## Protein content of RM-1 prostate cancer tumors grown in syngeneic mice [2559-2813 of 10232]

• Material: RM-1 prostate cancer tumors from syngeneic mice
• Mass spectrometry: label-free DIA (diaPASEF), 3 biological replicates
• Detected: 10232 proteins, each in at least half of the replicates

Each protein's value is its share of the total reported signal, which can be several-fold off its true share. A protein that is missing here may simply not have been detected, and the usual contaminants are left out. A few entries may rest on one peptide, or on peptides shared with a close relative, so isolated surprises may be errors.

Symbol,Protein name,Abundance (ppm)
Pip4p2,"Type 2 phosphatidylinositol 4,5-bisphosphate 4-phosphatase",53
Plin2,Perilipin-2,53
Plbd2,Putative phospholipase B-like 2,52
Col1a2,Collagen alpha-2(I) chain,52
Cops6,COP9 signalosome complex subunit 6,52
Gmpr2,GMP reductase 2,52
Twf2,Twinfilin-2,52
Nt5c3b,7-methylguanosine phosphate-specific 5'-nucleotidase,52
Comtd1,Catechol O-methyltransferase domain-containing protein 1,52
Smpd4,Sphingomyelin phosphodiesterase 4,52
Alg8,"Dolichyl pyrophosphate Glc1Man9GlcNAc2 alpha-1,3-glucosyltransferase",52
Nop16,Nucleolar protein 16,52
Cd93,Complement component C1q receptor,52
Rasal1,RasGAP-activating-like protein 1,52
Dpp7,Dipeptidyl peptidase 2,52
Cul4b,Cullin-4B,52
Gtf2b,Transcription initiation factor IIB,52
Ube2e1,Ubiquitin-conjugating enzyme E2 E1,52
Nfs1,Cysteine desulfurase,52
Col6a2,Collagen alpha-2(VI) chain,52
Yipf3,Protein YIPF3,52
Ano1,Anoctamin-1,52
Bcl2l13,Bcl-2-like protein 13,52
Mcts1,Malignant T-cell-amplified sequence 1,52
Selenos,Selenoprotein S,52
Myh7,Myosin-7,52
Dpf2,Zinc finger protein ubi-d4,52
Cavin3,Caveolae-associated protein 3,52
Mrpl45,Large ribosomal subunit protein mL45,52
Svil,Supervillin,52
Commd2,COMM domain-containing protein 2,52
Sltm,SAFB-like transcription modulator,52
Nt5dc3,5'-nucleotidase domain-containing protein 3,52
Cpsf4,Cleavage and polyadenylation specificity factor subunit 4,52
Ostf1,Osteoclast-stimulating factor 1,52
Wdr91,WD repeat-containing protein 91,52
Sorbs3,Vinexin,52
Papola,Poly(A) polymerase alpha,52
Senp3,Sentrin-specific protease 3,52
Ptpn11,Tyrosine-protein phosphatase non-receptor type 11,52
Iigp1,Interferon-inducible GTPase 1,51
Strip1,Striatin-interacting protein 1,51
Tbcd,Tubulin-specific chaperone D,51
Utp3,Something about silencing protein 10,51
Cbx1,Chromobox protein homolog 1,51
Surf6,Surfeit locus protein 6,51
Shc3,SHC-transforming protein 3,51
Heatr3,HEAT repeat-containing protein 3,51
Apoh,Beta-2-glycoprotein 1,51
Nt5c3a,Cytosolic 5'-nucleotidase 3A,51
Elp2,Elongator complex protein 2,51
Timm13,Mitochondrial import inner membrane translocase subunit Tim13,51
Unc119b,Protein unc-119 homolog B,51
Chmp2a,Charged multivesicular body protein 2a,51
Ppp1r10,Serine/threonine-protein phosphatase 1 regulatory subunit 10,51
Zdhhc13,Palmitoyltransferase ZDHHC13,51
Ppp1r12a,Protein phosphatase 1 regulatory subunit 12A,51
Ppp1r9b,Neurabin-2,51
Fam20b,Glycosaminoglycan xylosylkinase,51
Bpnt2,"Golgi-resident adenosine 3',5'-bisphosphate 3'-phosphatase",51
Gnpda1,Glucosamine-6-phosphate deaminase 1,51
Apbb1ip,Amyloid beta A4 precursor protein-binding family B member 1-interacting protein,51
Letm1,Mitochondrial proton/calcium exchanger protein,51
Ppie,Peptidyl-prolyl cis-trans isomerase E,51
Mrps35,Small ribosomal subunit protein mS35,51
Golga5,Golgin subfamily A member 5,51
Map7d1,MAP7 domain-containing protein 1,51
Eya3,Protein phosphatase EYA3,51
Mfn1,Mitofusin-1,50
Grcc10,Protein C10,50
Pnkp,Bifunctional polynucleotide phosphatase/kinase,50
Phax,Phosphorylated adapter RNA export protein,50
Rela,Transcription factor p65,50
Cnot10,CCR4-NOT transcription complex subunit 10,50
Ptpn23,Tyrosine-protein phosphatase non-receptor type 23,50
Mphosph10,U3 small nucleolar ribonucleoprotein protein MPP10,50
Txndc9,Thioredoxin domain-containing protein 9,50
Dtx3l,E3 ubiquitin-protein ligase DTX3L,50
Stim2,Stromal interaction molecule 2,50
Polr2i,DNA-directed RNA polymerase II subunit RPB9,50
Copg2,Coatomer subunit gamma-2,50
Erbb2,Receptor tyrosine-protein kinase erbB-2,50
Chrna4,Neuronal acetylcholine receptor subunit alpha-4,50
Sap30bp,SAP30-binding protein,50
Tpp1,Tripeptidyl-peptidase 1,50
Cdc23,Cell division cycle protein 23 homolog,50
Ppp5c,Serine/threonine-protein phosphatase 5,50
Isoc1,Isochorismatase domain-containing protein 1,50
Ctdnep1,CTD nuclear envelope phosphatase 1,50
Cdk5rap3,CDK5 regulatory subunit-associated protein 3,50
Tmem258,Dolichyl-diphosphooligosaccharide--protein glycosyltransferase subunit TMEM258,50
Cdk9,Cyclin-dependent kinase 9,50
Mfap1a/Mfap1b,Microfibrillar-associated protein 1A,50
Creld1,Protein disulfide isomerase Creld1,50
Hmga2,High mobility group protein HMGI-C,50
Aldh6a1,"Methylmalonate-semialdehyde/malonate-semialdehyde dehydrogenase [acylating], mitochondrial",50
Tm9sf1,Transmembrane 9 superfamily member 1,50
Clpb,Mitochondrial disaggregase,50
Pcyt2,Ethanolamine-phosphate cytidylyltransferase,50
Ncbp2,Nuclear cap-binding protein subunit 2,50
Hs2st1,Heparan sulfate 2-O-sulfotransferase 1,50
Babam1,BRISC and BRCA1-A complex member 1,50
Fam210a,Protein FAM210A,50
Mre11,Double-strand break repair protein MRE11,50
Mrpl53,Large ribosomal subunit protein mL53,50
Mrps21,Small ribosomal subunit protein bS21m,50
Ncapd2,Condensin complex subunit 1,50
Frmd8,FERM domain-containing protein 8,49
Pin1,Peptidyl-prolyl cis-trans isomerase NIMA-interacting 1,49
Scyl1,N-terminal kinase-like protein,49
Polr2d,DNA-directed RNA polymerase II subunit RPB4,49
Man1a1,"Mannosyl-oligosaccharide 1,2-alpha-mannosidase IA",49
Plvap,Plasmalemma vesicle-associated protein,49
Abcd4,Lysosomal cobalamin transporter ABCD4,49
Cdk11b,Cyclin-dependent kinase 11B,49
Higd1a,"HIG1 domain family member 1A, mitochondrial",49
Mrps17,Small ribosomal subunit protein uS17m,49
Syf2,Pre-mRNA-splicing factor SYF2,49
Stx8,Syntaxin-8,49
Sun1,SUN domain-containing protein 1,49
Kank2,KN motif and ankyrin repeat domain-containing protein 2,49
Dhx30,ATP-dependent RNA helicase DHX30,49
Slc6a6,Sodium- and chloride-dependent taurine transporter,49
Trmt10c,tRNA methyltransferase 10 homolog C,49
Mindy1,Ubiquitin carboxyl-terminal hydrolase MINDY-1,49
Trip10,Cdc42-interacting protein 4,49
Cul7,Cullin-7,49
Mfsd1,Lysosomal dipeptide transporter MFSD1,49
Itgb5,Integrin beta-5,49
Abcd3,ATP-binding cassette sub-family D member 3,49
Mrpl19,Large ribosomal subunit protein bL19m,49
Akr1b7,Aldo-keto reductase family 1 member B7,49
Pakap,PALM2-AKAP2 fusion protein,49
Wdfy1,WD repeat and FYVE domain-containing protein 1,49
Tsg101,Tumor susceptibility gene 101 protein,49
Fkbp8,Peptidyl-prolyl cis-trans isomerase FKBP8,49
Pals2,Protein PALS2,49
Osbpl9,Oxysterol-binding protein-related protein 9,49
Cdc73,Parafibromin,49
Cast,Calpastatin,48
Ly75,Lymphocyte antigen 75,48
Ube4b,Ubiquitin conjugation factor E4 B,48
Selenoh,Selenoprotein H,48
Slc12a4,Solute carrier family 12 member 4,48
Hip1,Huntingtin-interacting protein 1,48
Ncbp3,Nuclear cap-binding protein subunit 3,48
Spag7,Sperm-associated antigen 7,48
Rpa3,Replication protein A 14 kDa subunit,48
Mrpl4,Large ribosomal subunit protein uL4m,48
Cfap20,Cilia- and flagella-associated protein 20,48
Chordc1,Cysteine and histidine-rich domain-containing protein 1,48
Gbp7,Guanylate-binding protein 7,48
Reps1,RalBP1-associated Eps domain-containing protein 1,48
Akr7a2,Aflatoxin B1 aldehyde reductase member 2,48
Rnf114,E3 ubiquitin-protein ligase RNF114,48
Mt2,Metallothionein-2,48
Jak1,Tyrosine-protein kinase JAK1,48
Plekho2,Pleckstrin homology domain-containing family O member 2,48
Sfxn2,Sideroflexin-2,48
Stam,Signal transducing adapter molecule 1,48
Dnajc2,DnaJ homolog subfamily C member 2,48
Psmb7,Proteasome subunit beta type-7,48
Cfb,Complement factor B,48
Pwp1,Periodic tryptophan protein 1 homolog,48
Chst14,Carbohydrate sulfotransferase 14,48
Acox1,Peroxisomal acyl-coenzyme A oxidase 1,48
Zc3hc1,Zinc finger C3HC-type protein 1,48
Fam114a2,Protein FAM114A2,48
Nmd3,60S ribosomal export protein NMD3,48
Ctsl,Procathepsin L,48
Npc1,NPC intracellular cholesterol transporter 1,48
Pold1,DNA polymerase delta catalytic subunit,48
Ppp4r3a,Serine/threonine-protein phosphatase 4 regulatory subunit 3A,48
Pdia5,Protein disulfide-isomerase A5,47
Nsun5,28S rRNA (cytosine-C(5))-methyltransferase,47
Ak4,"Adenylate kinase 4, mitochondrial",47
Pbrm1,Protein polybromo-1,47
Epdr1,Mammalian ependymin-related protein 1,47
Procr,Endothelial protein C receptor,47
Pxn,Paxillin,47
Pin4,Peptidyl-prolyl cis-trans isomerase NIMA-interacting 4,47
Pitpnm1,Membrane-associated phosphatidylinositol transfer protein 1,47
Lims1,LIM and senescent cell antigen-like-containing domain protein 1,47
Acsl3,Fatty acid CoA ligase Acsl3,47
Crat,Carnitine O-acetyltransferase,47
Tspan8,Tetraspanin-8,47
Tbl2,Transducin beta-like protein 2,47
Ndufa5,NADH dehydrogenase [ubiquinone] 1 alpha subcomplex subunit 5,47
Fitm2,Acyl-coenzyme A diphosphatase FITM2,47
Msh2,DNA mismatch repair protein Msh2,47
Prnp,Major prion protein,47
Aox3,Aldehyde oxidase 3,47
Pttg1ip,Pituitary tumor-transforming gene 1 protein-interacting protein,47
Nol9,Polynucleotide 5'-hydroxyl-kinase NOL9,47
Isca2,"Iron-sulfur cluster assembly 2 homolog, mitochondrial",47
Crebbp,Histone lysine acetyltransferase CREBBP,47
Srpk1,SRSF protein kinase 1,47
Qtrt1,Queuine tRNA-ribosyltransferase catalytic subunit 1,47
Serpinb1a,Leukocyte elastase inhibitor A,47
Scamp4,Secretory carrier-associated membrane protein 4,47
Ston1,Stonin-1,47
Fam177a1,Protein FAM177A1,47
Gatd1,Glutamine amidotransferase-like class 1 domain-containing protein 1,47
Txnrd2,"Thioredoxin reductase 2, mitochondrial",47
Lsm5,U6 snRNA-associated Sm-like protein LSm5,47
Fermt3,Fermitin family homolog 3,47
Abcc4,ATP-binding cassette sub-family C member 4,47
Cpne2,Copine-2,47
Ptma,Prothymosin alpha,47
Creb1,Cyclic AMP-responsive element-binding protein 1,47
Yes1,Tyrosine-protein kinase Yes,47
Msi2,RNA-binding protein Musashi homolog 2,47
Ddx51,ATP-dependent RNA helicase DDX51,47
Pde9a,"High affinity cGMP-specific 3',5'-cyclic phosphodiesterase 9A",47
Ergic3,Endoplasmic reticulum-Golgi intermediate compartment protein 3,46
Vcam1,Vascular cell adhesion protein 1,46
Rbm5,RNA-binding protein 5,46
Antxr2,Anthrax toxin receptor 2,46
Zc3h14,Zinc finger CCCH domain-containing protein 14,46
Trmt11,tRNA (guanine(10)-N(2))-methyltransferase TRMT11,46
Rab9a,Ras-related protein Rab-9A,46
Yars2,"Tyrosine--tRNA ligase, mitochondrial",46
Acaca,Acetyl-CoA carboxylase 1,46
Eci2,Enoyl-CoA delta isomerase 2,46
Ints14,Integrator complex subunit 14,46
Polr1a,DNA-directed RNA polymerase I subunit RPA1,46
Ilkap,Integrin-linked kinase-associated serine/threonine phosphatase 2C,46
Stxbp1,Syntaxin-binding protein 1,46
Ppwd1,Peptidylprolyl isomerase domain and WD repeat-containing protein 1,46
Cmas,N-acylneuraminate cytidylyltransferase,46
Psen1,Presenilin-1,46
Ppp2r5e,Serine/threonine-protein phosphatase 2A 56 kDa regulatory subunit epsilon isoform,46
Rrm2,Ribonucleoside-diphosphate reductase subunit M2,46
Usp19,Ubiquitin carboxyl-terminal hydrolase 19,46
Afg3l1,Mitochondrial inner membrane m-AAA protease component AFG3L1,46
Prp4k,Serine/threonine-protein kinase PRP4 homolog,46
Irf2bp2,Interferon regulatory factor 2-binding protein 2,46
Dcun1d1,DCN1-like protein 1,46
Klc4,Kinesin light chain 4,46
Nck1,SH2/SH3 adapter protein Nck1,46
Serpine1,Plasminogen activator inhibitor 1,46
Dnajc24,DnaJ homolog subfamily C member 24,46
Gbp3,Guanylate-binding protein 3,46
IntS13,Integrator complex subunit 13,46
Gtpbp1,GTP-binding protein 1,46
Cyth1,Cytohesin-1,46
Lman2l,VIP36-like protein,46
Fnbp1,Formin-binding protein 1,46
Lgals8,Galectin-8,46
Rabggta,Geranylgeranyl transferase type-2 subunit alpha,46
Thoc7,THO complex subunit 7 homolog,46
Bola2,BolA-like protein 2,46
Spg21,Maspardin,46
Ppp6r3,Serine/threonine-protein phosphatase 6 regulatory subunit 3,46
Dock1,Dedicator of cytokinesis protein 1,46